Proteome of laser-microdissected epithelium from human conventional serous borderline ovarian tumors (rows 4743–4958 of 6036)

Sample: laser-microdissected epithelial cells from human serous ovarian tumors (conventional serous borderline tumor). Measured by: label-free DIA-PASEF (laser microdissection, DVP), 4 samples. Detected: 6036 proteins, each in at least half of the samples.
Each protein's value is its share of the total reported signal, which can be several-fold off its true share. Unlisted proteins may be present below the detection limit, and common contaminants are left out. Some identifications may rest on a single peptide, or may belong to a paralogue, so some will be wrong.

| gene | accession | protein | abundance (ppm) | detected in |
| --- | --- | --- | --- | --- |
| NT5C3A | Q9H0P0 | Cytosolic 5'-nucleotidase 3A | 12 | 4/4 |
| COL12A1 | Q99715 | Collagen alpha-1(XII) chain | 12 | 4/4 |
| UBE2R2 | Q712K3 | Ubiquitin-conjugating enzyme E2 R2 | 12 | 4/4 |
| FAM234A | Q9H0X4 | Protein FAM234A | 12 | 4/4 |
| CRTAP | O75718 | Cartilage-associated protein | 12 | 4/4 |
| CDK4 | P11802 | Cyclin-dependent kinase 4 | 12 | 4/4 |
| TTC4 | O95801 | Tetratricopeptide repeat protein 4 | 12 | 4/4 |
| MECOM | Q03112 | Histone-lysine N-methyltransferase MECOM | 12 | 4/4 |
| ARHGEF40 | Q8TER5 | Rho guanine nucleotide exchange factor 40 | 12 | 4/4 |
| IGKV2-28/IGKV2D-28 | A0A075B6P5 | Immunoglobulin kappa variable 2-28 | 12 | 4/4 |
| GEMIN4 | P57678 | Gem-associated protein 4 | 12 | 4/4 |
| AGPS | O00116 | Alkyldihydroxyacetonephosphate synthase, peroxisomal | 12 | 4/4 |
| FAM81B | Q96LP2 | Protein FAM81B | 12 | 3/4 |
| EIF3M | Q7L2H7 | Eukaryotic translation initiation factor 3 subunit M | 12 | 4/4 |
| AP3M1 | Q9Y2T2 | AP-3 complex subunit mu-1 | 12 | 4/4 |
| LONRF2 | Q1L5Z9 | LON peptidase N-terminal domain and RING finger protein 2 | 12 | 3/4 |
| MRC2 | Q9UBG0 | C-type mannose receptor 2 | 12 | 4/4 |
| DDX60L | Q5H9U9 | Probable ATP-dependent RNA helicase DDX60-like | 12 | 3/4 |
| KIFAP3 | Q92845 | Kinesin-associated protein 3 | 12 | 3/4 |
| TDP1 | Q9NUW8 | Tyrosyl-DNA phosphodiesterase 1 | 12 | 4/4 |
| CYP4F3 | Q08477 | Cytochrome P450 4F3 | 12 | 2/4 |
| POFUT1 | Q9H488 | GDP-fucose protein O-fucosyltransferase 1 | 12 | 4/4 |
| SCYL2 | Q6P3W7 | SCY1-like protein 2 | 12 | 4/4 |
| SPEN | Q96T58 | Msx2-interacting protein | 12 | 4/4 |
| ATRX | P46100 | Transcriptional regulator ATRX | 12 | 4/4 |
| ATN1 | P54259 | Atrophin-1 | 12 | 4/4 |
| ISCA2 | Q86U28 | Iron-sulfur cluster assembly 2 homolog, mitochondrial | 12 | 4/4 |
| SENP3 | Q9H4L4 | Sentrin-specific protease 3 | 12 | 4/4 |
| ARRDC1 | Q8N5I2 | Arrestin domain-containing protein 1 | 11 | 4/4 |
| S100B | P04271 | Protein S100-B | 11 | 3/4 |
| FBLN1 | P23142 | Fibulin-1 | 11 | 4/4 |
| GSK3A | P49840 | Glycogen synthase kinase-3 alpha | 11 | 4/4 |
| NMD3 | Q96D46 | 60S ribosomal export protein NMD3 | 11 | 4/4 |
| NCK2 | O43639 | Cytoplasmic protein NCK2 | 11 | 4/4 |
| CTH | P32929 | Cystathionine gamma-lyase | 11 | 4/4 |
| ATPAF1 | Q5TC12 | ATP synthase mitochondrial F1 complex assembly factor 1 | 11 | 4/4 |
| STK26 | Q9P289 | Serine/threonine-protein kinase 26 | 11 | 4/4 |
| TAOK1 | Q7L7X3 | Serine/threonine-protein kinase TAO1 | 11 | 4/4 |
| DNAH5 | Q8TE73 | Dynein axonemal heavy chain 5 | 11 | 4/4 |
| BOD1L1 | Q8NFC6 | Biorientation of chromosomes in cell division protein 1-like 1 | 11 | 4/4 |
| COQ8B | Q96D53 | Atypical kinase COQ8B, mitochondrial | 11 | 4/4 |
| SUPT7L | O94864 | STAGA complex 65 subunit gamma | 11 | 4/4 |
| CD58 | P19256 | Lymphocyte function-associated antigen 3 | 11 | 4/4 |
| ALMS1 | Q8TCU4 | Centrosome-associated protein ALMS1 | 11 | 4/4 |
| WAPL | Q7Z5K2 | Wings apart-like protein homolog | 11 | 4/4 |
| SERAC1 | Q96JX3 | Protein SERAC1 | 11 | 4/4 |
| TGFBRAP1 | Q8WUH2 | Transforming growth factor-beta receptor-associated protein 1 | 11 | 4/4 |
| CD109 | Q6YHK3 | CD109 antigen | 11 | 4/4 |
| PPP4R2 | Q9NY27 | Serine/threonine-protein phosphatase 4 regulatory subunit 2 | 11 | 4/4 |
| DENND4C | Q5VZ89 | DENN domain-containing protein 4C | 11 | 4/4 |
| UAP1L1 | Q3KQV9 | UDP-N-acetylhexosamine pyrophosphorylase-like protein 1 | 11 | 4/4 |
| CHCHD1 | Q96BP2 | Small ribosomal subunit protein mS37 | 11 | 4/4 |
| PLTP | P55058 | Phospholipid transfer protein | 11 | 4/4 |
| ATG5 | Q9H1Y0 | Autophagy protein 5 | 11 | 4/4 |
| BRD8 | Q9H0E9 | Bromodomain-containing protein 8 | 11 | 4/4 |
| CLXN | Q9HAE3 | Calaxin | 11 | 3/4 |
| PPP1R9A | Q9ULJ8 | Neurabin-1 | 11 | 4/4 |
| FBP1 | P09467 | Fructose-1,6-bisphosphatase 1 | 11 | 3/4 |
| AK6 | Q9Y3D8 | Adenylate kinase isoenzyme 6 | 11 | 3/4 |
| DHCR24 | Q15392 | Delta(24)-sterol reductase | 11 | 3/4 |
| PDPK1 | O15530 | 3-phosphoinositide-dependent protein kinase 1 | 11 | 4/4 |
| ACOT11 | Q8WXI4 | Acyl-coenzyme A thioesterase 11 | 11 | 4/4 |
| CDK18 | Q07002 | Cyclin-dependent kinase 18 | 11 | 3/4 |
| IGLV2-11/IGLV2-8 | P01706 | Immunoglobulin lambda variable 2-11 | 11 | 3/4 |
| EMX2 | Q04743 | Homeobox protein EMX2 | 11 | 4/4 |
| MED22 | Q15528 | Mediator of RNA polymerase II transcription subunit 22 | 11 | 3/4 |
| KAZN | Q674X7 | Kazrin | 11 | 4/4 |
| ATPAF2 | Q8N5M1 | ATP synthase mitochondrial F1 complex assembly factor 2 | 11 | 4/4 |
| UBR1 | Q8IWV7 | E3 ubiquitin-protein ligase UBR1 | 11 | 4/4 |
| GLT8D1 | Q68CQ7 | Glycosyltransferase 8 domain-containing protein 1 | 11 | 4/4 |
| MED6 | O75586 | Mediator of RNA polymerase II transcription subunit 6 | 11 | 4/4 |
| UQCC1 | Q9NVA1 | Ubiquinol-cytochrome c reductase complex assembly factor 1 | 11 | 4/4 |
| ING1 | Q9UK53 | Inhibitor of growth protein 1 | 11 | 4/4 |
| PACSIN3 | Q9UKS6 | Protein kinase C and casein kinase substrate in neurons protein 3 | 11 | 3/4 |
| FAM114A1 | Q8IWE2 | Protein NOXP20 | 11 | 4/4 |
| RRAGC | Q9HB90 | Ras-related GTP-binding protein C | 11 | 4/4 |
| SHROOM3 | Q8TF72 | Protein Shroom3 | 11 | 4/4 |
| PTRH1 | Q86Y79 | Peptidyl-tRNA hydrolase | 11 | 3/4 |
| COPS7B | Q9H9Q2 | COP9 signalosome complex subunit 7b | 11 | 4/4 |
| ERBB3 | P21860 | Receptor tyrosine-protein kinase erbB-3 | 11 | 4/4 |
| ITGB8 | P26012 | Integrin beta-8 | 11 | 3/4 |
| NRCAM | Q92823 | Neuronal cell adhesion molecule | 11 | 2/4 |
| OARD1 | Q9Y530 | ADP-ribose glycohydrolase OARD1 | 11 | 4/4 |
| RMND1 | Q9NWS8 | Required for meiotic nuclear division protein 1 homolog | 11 | 4/4 |
| ITPR1 | Q14643 | Inositol 1,4,5-trisphosphate-gated calcium channel ITPR1 | 11 | 3/4 |
| RFX3 | P48380 | Transcription factor RFX3 | 11 | 4/4 |
| SAAL1 | Q96ER3 | Protein SAAL1 | 11 | 4/4 |
| PIAS3 | Q9Y6X2 | E3 SUMO-protein ligase PIAS3 | 11 | 4/4 |
| PSMG3 | Q9BT73 | Proteasome assembly chaperone 3 | 11 | 4/4 |
| KATNB1 | Q9BVA0 | Katanin p80 WD40 repeat-containing subunit B1 | 11 | 4/4 |
| TAGLN | Q01995 | Transgelin | 11 | 4/4 |
| PDE1C | Q14123 | Dual specificity calcium/calmodulin-dependent 3',5'-cyclic nucleotide phosphodiesterase 1C | 11 | 3/4 |
| NUBP2 | Q9Y5Y2 | Cytosolic Fe-S cluster assembly factor NUBP2 | 11 | 4/4 |
| PDK3 | Q15120 | [Pyruvate dehydrogenase (acetyl-transferring)] kinase isozyme 3, mitochondrial | 11 | 4/4 |
| ARMCX2 | Q7L311 | Armadillo repeat-containing X-linked protein 2 | 11 | 4/4 |
| BLOC1S1 | P78537 | Biogenesis of lysosome-related organelles complex 1 subunit 1 | 11 | 4/4 |
| PDE4D | Q08499 | 3',5'-cyclic-AMP phosphodiesterase 4D | 11 | 4/4 |
| LDB2/LDB1 | O43679 | LIM domain-binding protein 2 | 11 | 4/4 |
| FSD1L | Q9BXM9 | FSD1-like protein | 11 | 3/4 |
| VPS37C | A5D8V6 | Vacuolar protein sorting-associated protein 37C | 11 | 4/4 |
| CRYZL1 | O95825 | Quinone oxidoreductase-like protein 1 | 11 | 4/4 |
| TSEN2 | Q8NCE0 | tRNA-splicing endonuclease subunit Sen2 | 11 | 4/4 |
| ODAD1 | Q96M63 | Outer dynein arm-docking complex subunit 1 | 11 | 3/4 |
| ENOSF1 | Q7L5Y1 | Mitochondrial enolase superfamily member 1 | 11 | 3/4 |
| PYCR2 | Q96C36 | Pyrroline-5-carboxylate reductase 2 | 11 | 4/4 |
| PKD1L2 | Q7Z442 | Polycystin-1-like protein 2 | 11 | 2/4 |
| TTYH1 | Q9H313 | Protein tweety homolog 1 | 11 | 3/4 |
| CNPY4 | Q8N129 | Protein canopy homolog 4 | 11 | 4/4 |
| MBLAC2 | Q68D91 | Acyl-coenzyme A thioesterase MBLAC2 | 11 | 4/4 |
| SYNGR1 | O43759 | Synaptogyrin-1 | 11 | 4/4 |
| HSD17B11 | Q8NBQ5 | Estradiol 17-beta-dehydrogenase 11 | 11 | 4/4 |
| BMP10 | O95393 | Bone morphogenetic protein 10 | 11 | 2/4 |
| SDC4 | P31431 | Syndecan-4 | 11 | 4/4 |
| NUFIP2 | Q7Z417 | FMR1-interacting protein NUFIP2 | 11 | 4/4 |
| PTPN2 | P17706 | Tyrosine-protein phosphatase non-receptor type 2 | 11 | 4/4 |
| ATP6V0A2 | Q9Y487 | V-type proton ATPase 116 kDa subunit a 2 | 11 | 4/4 |
| UBE2D1/UBE2D4 | P51668 | Ubiquitin-conjugating enzyme E2 D1 | 11 | 4/4 |
| BRCC3 | P46736 | Lys-63-specific deubiquitinase BRCC36 | 11 | 4/4 |
| PLBD2 | Q8NHP8 | Putative phospholipase B-like 2 | 11 | 3/4 |
| BBS4 | Q96RK4 | BBSome complex member BBS4 | 11 | 4/4 |
| MMP14 | P50281 | Matrix metalloproteinase-14 | 11 | 4/4 |
| ST6GALNAC1 | Q9NSC7 | Alpha-N-acetylgalactosaminide alpha-2,6-sialyltransferase 1 | 11 | 4/4 |
| ERAP2 | Q6P179 | Endoplasmic reticulum aminopeptidase 2 | 11 | 4/4 |
| CAMSAP1 | Q5T5Y3 | Calmodulin-regulated spectrin-associated protein 1 | 11 | 4/4 |
| ATG3 | Q9NT62 | Ubiquitin-like-conjugating enzyme ATG3 | 11 | 4/4 |
| AFG1L | Q8WV93 | AFG1-like ATPase | 11 | 3/4 |
| GNAI1 | P63096 | Guanine nucleotide-binding protein G(i) subunit alpha-1 | 11 | 4/4 |
| SPAG6 | O75602 | Sperm-associated antigen 6 | 11 | 3/4 |
| PITPNC1 | Q9UKF7 | Cytoplasmic phosphatidylinositol transfer protein 1 | 11 | 4/4 |
| CRYBG1 | Q9Y4K1 | Beta/gamma crystallin domain-containing protein 1 | 11 | 3/4 |
| ME3 | Q16798 | NADP-dependent malic enzyme, mitochondrial | 11 | 4/4 |
| THG1L | Q9NWX6 | Probable tRNA(His) guanylyltransferase | 11 | 4/4 |
| SLC4A4 | Q9Y6R1 | Electrogenic sodium bicarbonate cotransporter 1 | 11 | 3/4 |
| CTHRC1 | Q96CG8 | Collagen triple helix repeat-containing protein 1 | 11 | 4/4 |
| ZFP91 | Q96JP5 | E3 ubiquitin-protein ligase ZFP91 | 11 | 4/4 |
| MRPL49 | Q13405 | Large ribosomal subunit protein mL49 | 11 | 4/4 |
| MAPK15 | Q8TD08 | Mitogen-activated protein kinase 15 | 11 | 4/4 |
| TMEM106B | Q9NUM4 | Transmembrane protein 106B | 11 | 4/4 |
| QTRT2 | Q9H974 | Queuine tRNA-ribosyltransferase accessory subunit 2 | 11 | 4/4 |
| ARL2BP | Q9Y2Y0 | ADP-ribosylation factor-like protein 2-binding protein | 11 | 4/4 |
| RIOX2 | Q8IUF8 | Ribosomal oxygenase 2 | 11 | 4/4 |
| ANKRD22 | Q5VYY1 | Ankyrin repeat domain-containing protein 22 | 11 | 4/4 |
| BLOC1S3 | Q6QNY0 | Biogenesis of lysosome-related organelles complex 1 subunit 3 | 11 | 4/4 |
| GIGYF1 | O75420 | GRB10-interacting GYF protein 1 | 11 | 4/4 |
| RWDD4 | Q6NW29 | RWD domain-containing protein 4 | 11 | 4/4 |
| TOP2A | P11388 | DNA topoisomerase 2-alpha | 11 | 4/4 |
| RBM19 | Q9Y4C8 | Probable RNA-binding protein 19 | 11 | 4/4 |
| UBA5 | Q9GZZ9 | Ubiquitin-like modifier-activating enzyme 5 | 11 | 4/4 |
| WDR44 | Q5JSH3 | WD repeat-containing protein 44 | 11 | 4/4 |
| TBC1D5 | Q92609 | TBC1 domain family member 5 | 11 | 4/4 |
| ABCD4 | O14678 | Lysosomal cobalamin transporter ABCD4 | 11 | 4/4 |
| PCMTD2 | Q9NV79 | Protein-L-isoaspartate O-methyltransferase domain-containing protein 2 | 11 | 3/4 |
| NMI | Q13287 | N-myc-interactor | 11 | 4/4 |
| CTDSP1 | Q9GZU7 | Carboxy-terminal domain RNA polymerase II polypeptide A small phosphatase 1 | 11 | 4/4 |
| TIMM23 | O14925 | Mitochondrial import inner membrane translocase subunit Tim23 | 11 | 4/4 |
| TUT1 | Q9H6E5 | Speckle targeted PIP5K1A-regulated poly(A) polymerase | 11 | 4/4 |
| CHD9NB | A0A1B0GV96 | CHD9 neighbor protein | 11 | 4/4 |
| SMPDL3B | Q92485 | Acid sphingomyelinase-like phosphodiesterase 3b | 11 | 4/4 |
| MAP3K7 | O43318 | Mitogen-activated protein kinase kinase kinase 7 | 11 | 4/4 |
| CLN5 | O75503 | Bis(monoacylglycero)phosphate synthase CLN5 | 11 | 3/4 |
| CEP43 | O95684 | Centrosomal protein 43 | 11 | 4/4 |
| SPATA33 | Q96N06 | Spermatogenesis-associated protein 33 | 11 | 4/4 |
| TASOR | Q9UK61 | Protein TASOR | 11 | 4/4 |
| KDM4A | O75164 | Lysine-specific demethylase 4A | 11 | 4/4 |
| CAMKK2 | Q96RR4 | Calcium/calmodulin-dependent protein kinase kinase 2 | 11 | 3/4 |
| ACYP2 | P14621 | Acylphosphatase-2 | 11 | 4/4 |
| RTN2 | O75298 | Reticulon-2 | 11 | 4/4 |
| LIPA | P38571 | Lysosomal acid lipase/cholesteryl ester hydrolase | 11 | 3/4 |
| CD81 | P60033 | CD81 antigen | 11 | 4/4 |
| ANXA8L1 | Q5VT79 | Annexin A8-like protein 1 | 11 | 4/4 |
| UCHL1 | P09936 | Ubiquitin carboxyl-terminal hydrolase isozyme L1 | 11 | 3/4 |
| NQO2 | P16083 | Ribosyldihydronicotinamide dehydrogenase [quinone] | 11 | 3/4 |
| NEU1 | Q99519 | Sialidase-1 | 10 | 4/4 |
| ZMYM4 | Q5VZL5 | Zinc finger MYM-type protein 4 | 10 | 4/4 |
| BIN1 | O00499 | Myc box-dependent-interacting protein 1 | 10 | 4/4 |
| SOS1 | Q07889 | Son of sevenless homolog 1 | 10 | 3/4 |
| C6orf132 | Q5T0Z8 | Uncharacterized protein C6orf132 | 10 | 4/4 |
| ARIH1 | Q9Y4X5 | E3 ubiquitin-protein ligase ARIH1 | 10 | 4/4 |
| PRORP | O15091 | Mitochondrial ribonuclease P catalytic subunit | 10 | 3/4 |
| MVD | P53602 | Diphosphomevalonate decarboxylase | 10 | 4/4 |
| OGDHL | Q9ULD0 | 2-oxoglutarate dehydrogenase-like, mitochondrial | 10 | 3/4 |
| CTDSPL2 | Q05D32 | CTD small phosphatase-like protein 2 | 10 | 4/4 |
| CDYL | Q9Y232 | Chromodomain Y-like protein | 10 | 4/4 |
| VANGL2 | Q9ULK5 | Vang-like protein 2 | 10 | 4/4 |
| GLE1 | Q53GS7 | mRNA export factor GLE1 | 10 | 4/4 |
| RTN4IP1 | Q8WWV3 | NAD(P)H oxidoreductase RTN4IP1, mitochondrial | 10 | 4/4 |
| ALG11 | Q2TAA5 | GDP-Man:Man(3)GlcNAc(2)-PP-Dol alpha-1,2-mannosyltransferase | 10 | 4/4 |
| PLXNB1 | O43157 | Plexin-B1 | 10 | 4/4 |
| PLEKHG3 | A1L390 | Pleckstrin homology domain-containing family G member 3 | 10 | 4/4 |
| TBX2 | Q13207 | T-box transcription factor TBX2 | 10 | 2/4 |
| SLC29A2 | Q14542 | Equilibrative nucleoside transporter 2 | 10 | 3/4 |
| OCRL | Q01968 | Inositol polyphosphate 5-phosphatase OCRL | 10 | 4/4 |
| LRCH4 | O75427 | Leucine-rich repeat and calponin homology domain-containing protein 4 | 10 | 4/4 |
| RETREG2 | Q8NC44 | Reticulophagy regulator 2 | 10 | 4/4 |
| TMEM165 | Q9HC07 | Putative divalent cation/proton antiporter TMEM165 | 10 | 4/4 |
| EXD2 | Q9NVH0 | Exonuclease 3'-5' domain-containing protein 2 | 10 | 4/4 |
| PPIL2 | Q13356 | RING-type E3 ubiquitin-protein ligase PPIL2 | 10 | 4/4 |
| SSU72 | Q9NP77 | RNA polymerase II subunit A C-terminal domain phosphatase SSU72 | 10 | 4/4 |
| PAAF1 | Q9BRP4 | Proteasomal ATPase-associated factor 1 | 10 | 4/4 |
| SNCG | O76070 | Gamma-synuclein | 10 | 4/4 |
| PHF10 | Q8WUB8 | PHD finger protein 10 | 10 | 4/4 |
| KNOP1 | Q1ED39 | Lysine-rich nucleolar protein 1 | 10 | 4/4 |
| DNAAF1 | Q8NEP3 | Dynein axonemal assembly factor 1 | 10 | 4/4 |
| PARD3B | Q8TEW8 | Partitioning defective 3 homolog B | 10 | 2/4 |
| DHRS11 | Q6UWP2 | Dehydrogenase/reductase SDR family member 11 | 10 | 4/4 |
| POC5 | Q8NA72 | Centrosomal protein POC5 | 10 | 4/4 |
| TBCE | Q15813 | Tubulin-specific chaperone E | 10 | 4/4 |
| GLIPR2 | Q9H4G4 | Golgi-associated plant pathogenesis-related protein 1 | 10 | 4/4 |
| HOMER3 | Q9NSC5 | Homer protein homolog 3 | 10 | 4/4 |
| SLC52A2 | Q9HAB3 | Solute carrier family 52, riboflavin transporter, member 2 | 10 | 3/4 |
| TLE3 | Q04726 | Transducin-like enhancer protein 3 | 10 | 4/4 |
| WDFY1 | Q8IWB7 | WD repeat and FYVE domain-containing protein 1 | 10 | 4/4 |
| ADGRG1 | Q9Y653 | Adhesion G-protein coupled receptor G1 | 10 | 4/4 |
| MEN1 | O00255 | Menin | 10 | 4/4 |
| FNBP1L | Q5T0N5 | Formin-binding protein 1-like | 10 | 4/4 |
| SIRT3 | Q9NTG7 | NAD-dependent protein deacetylase sirtuin-3, mitochondrial | 10 | 4/4 |